ELMO1 (Engulfment and cell motility protein 1), Homo sapiens (entries 1 to 197 of 394)

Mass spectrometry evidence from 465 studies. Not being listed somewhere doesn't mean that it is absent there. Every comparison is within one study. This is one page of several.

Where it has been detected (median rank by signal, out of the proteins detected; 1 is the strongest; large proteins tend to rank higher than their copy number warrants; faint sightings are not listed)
• JJN-3 cells — rank 300 of 8400 (1 study)
• OCI-Ly1 cells — rank 360 of 7900 (1 study)
• CD34+ hematopoietic stem/progenitor cells — rank 490 of 7000 (1 study)
• RC-K8 cells — rank 530 of 7800 (1 study)
• ME-1 cells — rank 460 of 5800 (1 study)
• TEX cells — rank 500 of 6800 (1 study)
• neutrophils — rank 370 of 3100 (4 studies, 230 to 650)
• CD4+CCR6+ T cells — rank 480 of 5000 (1 study)
• SeAx cells — rank 400 of 3500 (1 study)
• memory T cells — rank 540 of 5500 (1 study)
• HMy2.C1R cells — rank 630 of 7700 (1 study)
• OCI-AML5 cells — rank 560 of 5900 (1 study)
• naive T cells — rank 540 of 5400 (1 study)
• CD34+ bone marrow cells — rank 510 of 4100 (1 study)
• blood neutrophils — rank 490 of 3800 (9 studies, middle half 450 to 540)
• KG-1 cells — rank 620 of 6000 (1 study)
• SKM-1 cells — rank 630 of 6000 (1 study)
• peripheral blood leukocytes — rank 520 of 4100 (1 study)
• PL-21 cells — rank 630 of 5700 (1 study)
• lymphoblastoid cells — rank 500 of 3600 (2 studies, 330 to 670)
• U1 cells (Homo sapiens with Human immunodeficiency virus 1) — rank 680 of 6400 (1 study)
• gastric tumor tissue immune cells — rank 340 of 1600 (1 study)
• AML blasts — rank 650 of 5800 (2 studies, 620 to 680)
• mobilized peripheral blood CD34+ cells — rank 790 of 8300 (1 study)
• skin mast cells — rank 470 of 2900 (1 study)
• adipose tissue mast cells — rank 480 of 3000 (1 study)
• monocytes (Homo sapiens with Zika virus) — rank 470 of 2800 (1 study)
• KG-1a cells — rank 700 of 6000 (1 study)
• CD4+ CAR-T cells — rank 670 of 5100 (1 study)
• regulatory T cells — rank 520 of 3100 (1 study)
• lymphoma cell lines — rank 930 of 9100 (1 study)
• conventional CD4+ T cells — rank 540 of 3000 (1 study)
• bronchoalveolar lavage fluid — rank 670 of 4600 (1 study)
• high-grade glioma — rank 670 of 4600 (1 study)
• peripheral blood leukemia cells — rank 750 of 5600 (3 studies, 680 to 760)
• PLB-985 cells — rank 770 of 5900 (1 study)
• leukemic stem/progenitor cells — rank 940 of 7800 (1 study)
• NCI-H929 cells — rank 980 of 8500 (1 study)
• KBM-7 cells — rank 920 of 7500 (1 study)
• CD8+ CAR-T cells — rank 850 of 6400 (1 study)
• peripheral blood AML blasts — rank 820 of 5500 (1 study)
• Jurkat cells — rank 780 of 5000 (18 studies, middle half 650 to 1200)
• monocyte-derived dendritic cells — rank 520 of 2100 (1 study)
• HL-60 cells — rank 780 of 4600 (6 studies, 590 to 1600)
• PEER cells — rank 680 of 3400 (1 study)
• T-ALL cells — rank 810 of 4800 (2 studies, 540 to 1100)
• pleura — rank 870 of 5500 (1 study)
• T2 cells — rank 820 of 4700 (1 study)
• CD3+ T cells — rank 670 of 3100 (1 study)
• SD-1 cells — rank 910 of 5700 (1 study)
• NB4 cells — rank 850 of 4900 (2 studies, 730 to 960)
• nasal mucosa — rank 760 of 4000 (1 study)
• iPSC-derived microglia — rank 850 of 4800 (4 studies, 200 to 1000)
• CD4+ T cells — rank 890 of 5200 (4 studies, 460 to 2400)
• THP-1 macrophages (Homo sapiens with Vaccinia virus) — rank 1100 of 7200 (1 study)
• Kasumi-1 cells — rank 850 of 4500 (3 studies, 830 to 1500)
• LOUCY cells — rank 770 of 3600 (1 study)
• EOL-1 cells — rank 980 of 5900 (1 study)
• ML-2 cells — rank 980 of 5800 (1 study)
• KMS-34 cells — rank 880 of 4700 (1 study)
• synovial membrane — rank 1100 of 7000 (1 study)
• KARPAS-45 cells — rank 760 of 3400 (1 study)
• P12-ICHIKAWA cells — rank 770 of 3300 (1 study)
• CCRF-CEM cells — rank 820 of 3600 (1 study)
• circulating osteoprogenitor cells — rank 740 of 2900 (1 study)
• lung endothelial cells — rank 1300 of 8500 (1 study)
• U937 cells — rank 1000 of 5400 (6 studies, 480 to 1600)
• JeKo-1 cells — rank 1000 of 5500 (1 study)
• low-density neutrophils — rank 800 of 3200 (1 study)
• HSB-2 cells — rank 820 of 3300 (1 study)
• MOLT-16 cells — rank 830 of 3400 (1 study)
• dermal microvascular endothelial cells — rank 1200 of 6500 (1 study)
• bone marrow plasma cells — rank 1000 of 4900 (2 studies, 570 to 1500)
• MOLT-4 cells — rank 1100 of 5600 (2 studies, 930 to 1200)
• peripheral blood mononuclear cells — rank 1100 of 5900 (5 studies, 540 to 1400)
• UT-7 cells — rank 1100 of 5900 (1 study)
• brain endothelial cells — rank 1400 of 8500 (1 study)
• B cells — rank 800 of 2900 (3 studies, 470 to 1200)
• NALM-6 cells — rank 1400 of 8100 (1 study)
• SET-2 cells — rank 1200 of 5900 (1 study)
• kidney endothelial cells — rank 1400 of 8500 (1 study)
• cardiac endothelial cells — rank 1400 of 8400 (1 study)
• MM.1S cells — rank 1200 of 5600 (8 studies, middle half 970 to 1300)
• MUTZ-3 cells — rank 1000 of 4200 (1 study)
• bone marrow leukemic blasts — rank 730 of 2200 (1 study)
• liver endothelial cells — rank 1500 of 8400 (1 study)
• T cells — rank 980 of 3700 (7 studies, 840 to 1400)
• sputum — rank 820 of 2600 (1 study)
• induced regulatory T cells — rank 960 of 3500 (1 study)
• blood outgrowth endothelial cells — rank 1500 of 8300 (1 study)
• CD8+ T cells — rank 870 of 2800 (2 studies, 600 to 1100)
• Ramos cells — rank 1100 of 4500 (5 studies, 870 to 1400)
• ALL-SIL cells — rank 950 of 3300 (1 study)
• blood platelets — rank 1000 of 3700 (2 studies, 840 to 1200)
• OCI-AML2 cells — rank 1200 of 5200 (2 studies, 1100 to 1300)
• HEL92.1.7 cells — rank 1300 of 5800 (1 study)
• Mono-Mac-6 cells — rank 1300 of 6000 (1 study)
• AML cells — rank 1300 of 5700 (3 studies, 690 to 1700)
• CD8+ T cell clones — rank 920 of 2800 (1 study)
• SIG-M5 cells — rank 1300 of 5800 (1 study)
• HEL cells — rank 1300 of 5500 (1 study)
• gastric tumor stroma — rank 700 of 1500 (1 study)
• MM6 cells — rank 1400 of 5900 (1 study)
• acute myeloid leukemia cells — rank 1200 of 4300 (1 study)
• activated CD4+ T cells — rank 1000 of 3400 (1 study)
• MEG-01 cells — rank 1500 of 7300 (2 studies, 1000 to 2100)
• LP-1 cells — rank 1600 of 8100 (1 study)
• microglia — rank 1500 of 7200 (1 study)
• gingival crevicular fluid (Homo sapiens with microbial community) — rank 900 of 2500 (1 study)
• mature monocyte-derived dendritic cells — rank 1100 of 3800 (1 study)
• KCNR cells — rank 1700 of 8700 (1 study)
• bone marrow — rank 1200 of 3800 (2 studies, 830 to 1500)
• skin-derived mast cells — rank 1200 of 4100 (1 study)
• naive B cells — rank 1100 of 3300 (2 studies, 870 to 1300)
• chronic lymphocytic leukemia cells — rank 1200 of 3800 (3 studies, 580 to 1200)
• RS4;11 cells — rank 1400 of 5800 (1 study)
• macrophages — rank 1100 of 3600 (2 studies, 940 to 1300)
• A549 cells (Homo sapiens with Simian adenovirus Y25 with Severe acute respiratory syndrome coronavirus 2) — rank 1500 of 6400 (1 study)
• HPB-ALL cells — rank 1100 of 3200 (1 study)
• thymus — rank 1100 of 3100 (1 study)
• umbilical cord blood — rank 910 of 2200 (1 study)
• monocyte-derived mature dendritic cells — rank 1200 of 3900 (1 study)
• mature monocyte-derived dendritic cells (Homo sapiens with human herpesvirus 1) — rank 1200 of 3800 (1 study)
• temporal cortex — rank 1500 of 5300 (1 study)
• platelets — rank 1200 of 3300 (6 studies, 970 to 2100)
• vertebra bone marrow — rank 1500 of 5400 (1 study)
• aortic endothelial cells — rank 1600 of 6100 (2 studies, 1400 to 1700)
• C1R cells — rank 960 of 2200 (1 study)
• SUP-T1 cells — rank 1000 of 2700 (2 studies, 820 to 1300)
• OPM-2 cells — rank 1800 of 8100 (1 study)
• neuroblastoma cells — rank 1300 of 3800 (1 study)
• monocytes — rank 1100 of 2900 (4 studies, 450 to 1300)
• white matter — rank 1200 of 3600 (3 studies, 760 to 2100)
• mature monocyte-derived dendritic cells (Homo sapiens with human herpesvirus 2) — rank 1300 of 3800 (1 study)
• monocyte-derived mature dendritic cells (Homo sapiens with Human alphaherpesvirus 2) — rank 1300 of 3900 (1 study)
• tonsil — rank 1300 of 3600 (2 studies, 1200 to 1300)
• monocyte-derived mature dendritic cells (Homo sapiens with Human alphaherpesvirus 1) — rank 1400 of 3900 (1 study)
• premotor cortex — rank 1300 of 3700 (1 study)
• H4 cells — rank 1600 of 5100 (1 study)
• Purkinje cells — rank 1300 of 3400 (1 study)
• THP-1 macrophages — rank 1600 of 4900 (7 studies, 1100 to 2400)
• MOLM-13 cells — rank 1600 of 4800 (4 studies, 990 to 3000)
• thyroid gland — rank 1500 of 4100 (2 studies, 770 to 2200)
• THP-1 cells — rank 1700 of 5100 (15 studies, middle half 1400 to 2000)
• H1792 cells — rank 1300 of 2900 (1 study)
• iPSC-derived macrophages — rank 1600 of 4500 (4 studies, 1200 to 2200)
• Burkitt lymphoma tumor — rank 1700 of 4900 (1 study)
• RPMI-8226 cells — rank 1900 of 6200 (2 studies, 1900 to 2000)
• induced neurons — rank 2200 of 7600 (3 studies, 1200 to 4800)
• brain — rank 1700 of 4900 (4 studies, 1600 to 2700)
• MV4-11 cells — rank 2000 of 6300 (6 studies, 1300 to 3700)
• pelvis — rank 1900 of 5400 (1 study)
• skull bone marrow — rank 1700 of 4300 (1 study)
• monocyte-derived macrophages — rank 1700 of 4300 (9 studies, middle half 1300 to 1900)
• skull — rank 1700 of 4200 (2 studies, 1300 to 2000)
• aortic smooth muscle cells — rank 1900 of 5300 (1 study)
• B-ALL cells — rank 1100 of 1800 (1 study)
• THP-1 cells (Homo sapiens with Semliki Forest virus) — rank 1800 of 4900 (1 study)
• breast tumor — rank 2000 of 5800 (2 studies, 1300 to 2700)
• dermal lymphatic endothelial cells — rank 1800 of 4600 (1 study)
• surgical drain fluid — rank 1100 of 1700 (1 study)
• internal thoracic artery endothelial cells — rank 1500 of 3000 (1 study)
• skin — rank 1800 of 4700 (4 studies, 780 to 2500)
• vertebra — rank 2000 of 5700 (1 study)
• substantia nigra — rank 1900 of 5000 (2 studies, 840 to 3000)
• lung — rank 1500 of 3100 (7 studies, 430 to 2500)
• pelvis bone marrow — rank 2100 of 5500 (1 study)
• articular chondrocytes — rank 2400 of 7200 (1 study)
• A375R cells — rank 2100 of 5600 (1 study)
• 3D bone model — rank 1700 of 3300 (1 study)
• spleen — rank 1700 of 3200 (1 study)
• head and neck squamous cell carcinoma tumor — rank 2800 of 9200 (1 study)
• colon mucosa — rank 2000 of 4600 (2 studies, 1800 to 2100)
• endothelial colony forming cells — rank 2700 of 8300 (1 study)
• pancreatic tumor — rank 2700 of 8200 (2 studies, 2500 to 2800)
• lung tumor — rank 2200 of 5700 (4 studies, 1300 to 2300)
• hematopoietic stem cells — rank 1800 of 3500 (1 study)
• colorectal tumor — rank 2700 of 8000 (2 studies, 2100 to 3300)
• A375 cells — rank 2400 of 6100 (11 studies, middle half 2200 to 2700)
• iPSC-derived neuronal cells — rank 2600 of 7600 (1 study)
• cerebellum — rank 1900 of 3800 (1 study)
• endothelial cells — rank 2000 of 4300 (1 study)
• thyroid — rank 1300 of 1900 (1 study)
• heart left ventricle — rank 2500 of 6800 (2 studies, 2100 to 2900)
• HUVEC — rank 2800 of 8500 (3 studies, 1200 to 3900)
• melanoma — rank 2600 of 7300 (3 studies, 810 to 4400)
• pancreas — rank 2300 of 5500 (2 studies, 1000 to 3600)
• breast — rank 2400 of 5900 (3 studies, 1700 to 3000)
• brainstem — rank 2000 of 4000 (1 study)
• perirhinal cortex — rank 2200 of 4900 (1 study)
• cartilage chondrocytes — rank 1800 of 3100 (1 study)
• hippocampus — rank 2100 of 4200 (3 studies, 1700 to 2200)
• cultured cancer cells — rank 2900 of 8300 (1 study)
• K029A cells — rank 2600 of 6300 (1 study)
• prefrontal cortex — rank 3000 of 8500 (1 study)
• frontal cortex — rank 2400 of 5500 (2 studies, 2100 to 2700)
• intermediate monocytes — rank 2100 of 4100 (1 study)